Proteins detected in fibroblasts isolated from rat heart (rows 1–252 of 2782)

Fibroblasts were separated from rat hearts and analysed by label-free mass spectrometry. Cardiac fibroblasts produce the extracellular matrix and become activated, matrix-producing myofibroblasts during cardiac remodelling and fibrosis.

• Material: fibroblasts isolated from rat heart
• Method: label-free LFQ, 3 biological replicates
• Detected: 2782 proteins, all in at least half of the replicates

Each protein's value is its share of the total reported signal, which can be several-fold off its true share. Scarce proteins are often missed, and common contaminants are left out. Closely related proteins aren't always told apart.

Rank	Gene	Protein	Abundance (ppm)
1	Actg1	Actin, cytoplasmic 2	40000
2	Tuba1b	Tubulin alpha-1B chain	18000
3	Flna		17000
4	Tubb4b	Tubulin beta-4B chain	16000
5	Ahnak	AHNAK nucleoprotein	15000
6	Myh9	Myosin-9	14000
7	Serpinh1		14000
8	Eef1a1	Elongation factor 1-alpha 1	13000
9	Gapdh	Glyceraldehyde-3-phosphate dehydrogenase	13000
10	Anxa2	Annexin A2	11000
11	Tpm4	Tropomyosin alpha-4 chain	11000
12	Hspa5	Endoplasmic reticulum chaperone BiP	8800
13	Actn4	Alpha-actinin-4	8600
14	Eef2	Elongation factor 2	8300
15	Vcl	Vinculin	8000
16	Hsp90ab1	Heat shock protein HSP 90-beta	7900
17	Hspa8	Heat shock cognate 71 kDa protein	7000
18	Pkm	Pyruvate kinase PKM	6800
19	Ppia	Peptidyl-prolyl cis-trans isomerase A	6600
20	Tagln	Transgelin	6300
21	Tubb5	Tubulin beta-5 chain	6100
22	S100a4	Protein S100-A4	6000
23	Pdia3	Protein disulfide-isomerase A3	6000
24	Atp5f1a	ATP synthase F(1) complex subunit alpha, mitochondrial	5900
25	Dync1h1	Cytoplasmic dynein 1 heavy chain 1	5800
26	Anxa1	Annexin A1	5800
27	Tln1	Talin 1	5700
28	Ldha	L-lactate dehydrogenase A chain	5500
29	Eno1	Alpha-enolase	5500
30	P4hb	Protein disulfide-isomerase	5200
31	Cryab	Alpha-crystallin B chain	5100
32	Anxa5	Annexin A5	4900
33	Sptan1	Spectrin alpha chain, non-erythrocytic 1	4900
34	Calr	Calreticulin	4700
35	Cltc	Clathrin heavy chain 1	4600
36	Atp5f1b	ATP synthase F(1) complex catalytic subunit beta, mitochondrial	4600
37	Col1a1	Collagen alpha-1(I) chain	4500
38	Lgals1	Galectin-1	4500
39	Vcp	Transitional endoplasmic reticulum ATPase	4400
40	Anxa6	Annexin A6	4300
41	Hsp90b1	Endoplasmin	4200
42	Myh10	Myosin-10	4200
43	Mdh2	Malate dehydrogenase, mitochondrial	4100
44	Col14a1	Collagen alpha-1(XIV) chain	4000
45	Tagln2	Transgelin-2	4000
46	Cfl1	Cofilin-1	3900
47	Aldoa	Fructose-bisphosphate aldolase A	3800
48	Msn	Moesin	3800
49	Nme2	Nucleoside diphosphate kinase B	3800
50	Actn1	Alpha-actinin-1	3600
51	Cald1	Non-muscle caldesmon	3500
52	Hspa9	Stress-70 protein, mitochondrial	3400
53	Itgb1	Integrin beta-1	3400
54	Hspd1	60 kDa heat shock protein, mitochondrial	3200
55	Fn1	Fibronectin	3200
56	Pdia6	Protein disulfide-isomerase A6	3100
57	Fasn	Fatty acid synthase	3100
58	Ywhae	14-3-3 protein epsilon	3000
59	Calu	Calumenin	3000
60	Sptbn1	Spectrin beta chain	2900
61	Pgk1	Phosphoglycerate kinase 1	2900
62	Eprs1	Bifunctional glutamate/proline--tRNA ligase	2800
63	Nme1	Nucleoside diphosphate kinase A	2800
64	P4ha1	Prolyl 4-hydroxylase subunit alpha-1	2700
65	Ckap4	Cytoskeleton-associated protein 4	2600
66	Ywhaz	14-3-3 protein zeta/delta	2600
67	Col1a2	Collagen alpha-2(I) chain	2600
68	Eef1g	Elongation factor 1-gamma	2600
69	Prdx1	Peroxiredoxin-1	2600
70	Dpysl2	Dihydropyrimidinase-related protein 2	2500
71	Gdi2	Rab GDP dissociation inhibitor beta	2500
72	Plod2	procollagen-lysine 5-dioxygenase	2500
73	Eif5a	Eukaryotic translation initiation factor 5A-1	2400
74	Calm1	Calmodulin	2400
75	Ftl1/Ripor2	Ferritin light chain 1	2400
76	Hspb1	Heat shock protein beta-1	2300
77	Rpsa	Small ribosomal subunit protein uS2	2300
78	Slc25a4	ADP/ATP translocase 1	2200
79	Prdx6	Peroxiredoxin-6	2200
80	Pls3	Plastin-3	2200
81	Myo1c	Unconventional myosin-Ic	2200
82	Tkt	Transketolase	2100
83	Myl6	Myosin light polypeptide 6	2100
84	Iqgap1		2100
85	Cap1	Adenylyl cyclase-associated protein 1	2100
86	Kpnb1	Importin subunit beta-1	2000
87	Eef1d	Elongation factor 1-delta	2000
88	Rpl4	Large ribosomal subunit protein uL4	2000
89	Hsp90aa1	Heat shock protein HSP 90-alpha	2000
90	Tpm2	Tropomyosin beta chain	2000
91	Rplp2	Large ribosomal subunit protein P2	2000
92	Lrrc59	Leucine-rich repeat-containing protein 59	1900
93	Pebp1	Phosphatidylethanolamine-binding protein 1	1900
94	Arhgdia	Rho GDP-dissociation inhibitor 1	1800
95	Rpn2	Dolichyl-diphosphooligosaccharide--protein glycosyltransferase subunit 2	1800
96	Rrbp1	Ribosome-binding protein 1	1800
97	Tuba1a/Tuba3a	Tubulin alpha-1A chain	1800
98	Rpn1	Dolichyl-diphosphooligosaccharide--protein glycosyltransferase subunit 1	1700
99	Cct2	T-complex protein 1 subunit beta	1700
100	Septin2	Septin-2	1700
101	Sparc	SPARC	1700
102	Ppp2r1a	Protein phosphatase 2 scaffold subunit A alpha	1700
103	Pfn1	Profilin-1	1700
104	Slc3a2	Amino acid transporter heavy chain SLC3A2	1700
105	Eef1b2	Elongation factor 1-beta	1700
106	Aco2	Aconitate hydratase, mitochondrial	1700
107	Eif4a1	RNA helicase	1600
108	Hspa4	Heat shock 70 kDa protein 4	1600
109	Set	Protein SET	1600
110	Gstp1	Glutathione S-transferase P	1600
111	Vdac1	Non-selective voltage-gated ion channel VDAC1	1600
112	Ganab	Glucosidase II alpha subunit	1600
113	Fdps	Farnesyl pyrophosphate synthase	1500
114	Myof	Myoferlin	1500
115	Rplp0	Large ribosomal subunit protein uL10	1500
116	Uba1	Ubiquitin-like modifier-activating enzyme 1	1500
117	A0A0G2JVG3	Pyruvate kinase	1500
118	Rpl7	Large ribosomal subunit protein uL30	1500
119	Flnb	Filamin B	1500
120	Lamp1	Lysosome-associated membrane glycoprotein 1	1500
121	Rpl6	Large ribosomal subunit protein eL6	1500
122	Pgam1	Phosphoglycerate mutase 1	1500
123	Atic	Bifunctional purine biosynthesis protein ATIC	1400
124	Rcn1	Reticulocalbin-1	1400
125	Septin7	Septin-7	1400
126	Canx	Calnexin	1400
127	Idh2	Isocitrate dehydrogenase [NADP], mitochondrial	1400
128	Tpm1	Tropomyosin alpha-1 chain	1400
129	Cand1	Cullin-associated NEDD8-dissociated protein 1	1400
130	Phgdh	D-3-phosphoglycerate dehydrogenase	1400
131	Hnrnpk	Heterogeneous nuclear ribonucleoprotein K	1400
132	Snd1	Staphylococcal nuclease domain-containing protein 1	1400
133	Prdx2	Peroxiredoxin-2	1400
134	Rps13	Small ribosomal subunit protein uS15	1400
135	Tpi1	Triosephosphate isomerase	1300
136	Sod1	Superoxide dismutase [Cu-Zn]	1300
137	Ckb	Creatine kinase B-type	1300
138	Dpysl3	Dihydropyrimidinase-related protein 3	1300
139	Hadha	Trifunctional enzyme subunit alpha, mitochondrial	1300
140	Atp1a1	Sodium/potassium-transporting ATPase subunit alpha-1	1300
141	Acly	ATP-citrate synthase	1300
142	Hdlbp	Vigilin	1200
143	Atp2a2	Sarcoplasmic/endoplasmic reticulum calcium ATPase 2	1200
144	Tubb6		1200
145	Phb1	Prohibitin 1	1200
146	Kif5b	Kinesin-1 heavy chain	1200
147	Rps4x	Small ribosomal subunit protein eS4	1200
148	Lrp1	Prolow-density lipoprotein receptor-related protein 1	1200
149	Gpi	Glucose-6-phosphate isomerase	1200
150	Aldh18a1		1200
151	Akr1a1	Aldo-keto reductase family 1 member A1	1200
152	Rpl7a	Large ribosomal subunit protein eL8	1200
153	Ipo5	Importin 5	1200
154	Ddah1	N(G),N(G)-dimethylarginine dimethylaminohydrolase 1	1200
155	Rps3a	Small ribosomal subunit protein eS1	1200
156	Fam114a1	Family with sequence similarity 114, member A1	1100
157	Thbs1	Thrombospondin-1	1100
158	Hyou1	Hypoxia up-regulated protein 1	1100
159	Ncl	Nucleolin	1100
160	Pdlim3	PDZ and LIM domain protein 3	1100
161	Ywhaq	14-3-3 protein theta	1100
162	Cs	Citrate synthase, mitochondrial	1100
163	Cct4	T-complex protein 1 subunit delta	1100
164	Sars1	Serine--tRNA ligase, cytoplasmic	1100
165	Copa	Coatomer subunit alpha	1100
166	Septin11	Septin-11	1100
167	Cct6a	T-complex protein 1 subunit zeta	1100
168	Tpt1	Translationally-controlled tumor protein	1100
169	Ran/Rasl2-9	GTP-binding nuclear protein Ran	1100
170	Dstn	Destrin	1100
171	Txndc5	Thioredoxin domain-containing protein 5	1100
172	Got2	Aspartate aminotransferase, mitochondrial	1100
173	Capg	Macrophage-capping protein	1100
174	Cct5	T-complex protein 1 subunit epsilon	1000
175	Slc25a3		1000
176	Pck2	Phosphoenolpyruvate carboxykinase [GTP], mitochondrial	1000
177	Hspe1	10 kDa heat shock protein, mitochondrial	1000
178	G6pdx	Glucose-6-phosphate 1-dehydrogenase	1000
179	Tcp1	T-complex protein 1 subunit alpha	1000
180	Copg1	Coatomer subunit gamma-1	1000
181	Ptgis	Prostacyclin synthase	1000
182	Pgd	6-phosphogluconate dehydrogenase, decarboxylating	1000
183	Ppib	Peptidyl-prolyl cis-trans isomerase B	990
184	Tpm3	Tropomyosin alpha-3 chain	980
185	Zyx	Zyxin	980
186	Nucb2	Nucleobindin-2	970
187	Copb1	Coatomer subunit beta	970
188	Cct8	T-complex protein 1 subunit theta	970
189	Myl3	Myosin light chain 3	960
190	Map4	Microtubule-associated protein	960
191	Mdh1	Malate dehydrogenase, cytoplasmic	950
192	Rps10	Small ribosomal subunit protein eS10	950
193	Cct3	T-complex protein 1 subunit gamma	950
194	Rps3	Small ribosomal subunit protein uS3	940
195	Clic4	Chloride intracellular channel protein 4	940
196	Aars1	Alanine--tRNA ligase, cytoplasmic	940
197	Rcn3	Reticulocalbin-3	930
198	Rbm3	RNA-binding protein 3	930
199	Mif	Macrophage migration inhibitory factor	930
200	Rack1	Small ribosomal subunit protein RACK1	930
201	Nars1	Asparagine--tRNA ligase, cytoplasmic	920
202	Rps8	Small ribosomal subunit protein eS8	920
203	S100a6	Protein S100-A6	920
204	Pdia4	Protein disulfide-isomerase A4	910
205	Erp44		900
206	Vdac2	Non-selective voltage-gated ion channel VDAC2	900
207	Ddx3y		900
208	Pdlim5	PDZ and LIM domain protein 5	900
209	Vat1	Synaptic vesicle membrane protein VAT-1 homolog	890
210	Rps2	Small ribosomal subunit protein uS5	890
211	Pdlim1	PDZ and LIM domain protein 1	890
212	Prdx4	Peroxiredoxin-4	880
213	Ddx1	ATP-dependent RNA helicase DDX1	880
214	Rnh1	Ribonuclease inhibitor	880
215	Vars1	Valine--tRNA ligase	880
216	Hk1	Hexokinase-1	880
217	Rplp1	Large ribosomal subunit protein P1	870
218	Gcn1	Stalled ribosome sensor GCN1	870
219	Cct7	T-complex protein 1 subunit eta	860
220	Rlc-a	Myosin regulatory light chain RLC-A	860
221	Lrpprc	Leucine-rich PPR motif-containing protein, mitochondrial	850
222	Rps9	Small ribosomal subunit protein uS4	850
223	Ahnak2		850
224	Sec31a	Protein transport protein Sec31A	840
225	Flnc	Filamin-C	840
226	Gdi1	Rab GDP dissociation inhibitor alpha	840
227	Uggt1	UDP-glucose:glycoprotein glucosyltransferase 1	840
228	Lasp1	LIM and SH3 domain protein 1	830
229	Akr1b1	Aldo-keto reductase family 1 member B1	820
230	Pabpc1	Polyadenylate-binding protein 1	820
231	Dbi	Acyl-CoA-binding protein	820
232	Wdr1	WD repeat-containing protein 1	810
233	Txn	Thioredoxin	810
234	Bgn	Biglycan	800
235	Csrp1	Cysteine and glycine-rich protein 1	800
236	Col3a1	Collagen alpha-1(III) chain	800
237	Syncrip	Heterogeneous nuclear ribonucleoprotein Q	790
238	Rps27a/Uba52/Ubb/…	Ubiquitin-ribosomal protein eS31 fusion protein	790
239	Rpl5	Large ribosomal subunit protein uL18	790
240	Prkcsh	Glucosidase 2 subunit beta	780
241	Shmt2	Serine hydroxymethyltransferase	780
242	Vim	Vimentin	770
243	Usp5	Ubiquitin carboxyl-terminal hydrolase	770
244	Tars1	Threonine--tRNA ligase 1, cytoplasmic	770
245	Rps5	Small ribosomal subunit protein uS7	760
246	Ddost	Dolichyl-diphosphooligosaccharide--protein glycosyltransferase 48 kDa subunit	760
247	Rab1A	Ras-related protein Rab-1A	760
248	Eif2s1	Eukaryotic translation initiation factor 2 subunit 1	750
249	Yars1	Tyrosine--tRNA ligase, cytoplasmic	750
250	Pdcd6ip	Programmed cell death 6-interacting protein	750
251	Ccn2	CCN family member 2	730
252	Cnn3	Calponin-3	730

Cytoskeletal proteins lead the list (cytoplasmic actin, tubulins, filamin, non-muscle myosin Myh9, AHNAK), together with the collagen chaperone Serpinh1, type I and XIV collagens and transgelin, a smooth-muscle-type actin binder typical of activated fibroblasts.